Title: LOC100191540, Glycine-rich protein, Zea mays [B4F957]

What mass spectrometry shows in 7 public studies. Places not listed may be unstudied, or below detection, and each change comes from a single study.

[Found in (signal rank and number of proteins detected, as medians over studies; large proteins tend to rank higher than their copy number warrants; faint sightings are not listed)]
leaf (Zea mays with Bipolaris maydis) [rank 220 of 680 (1 study)]
root [rank 410 of 1600 (4 studies, 57 to 1200)]
leaf [rank 680 of 1700 (1 study)]

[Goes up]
drought (10 days) vs well-watered, in inbred B73 — RuBisCO-depleted leaf extracts of maize inbred B73 — 2x (n=3)
drought (40% field capacity) vs ambient moisture (80% field capacity), both with autoclaved inoculum — roots of greenhouse-grown maize plants inoculated with Andropogon virginicus soil rhizobiota — 1.9x (n=3)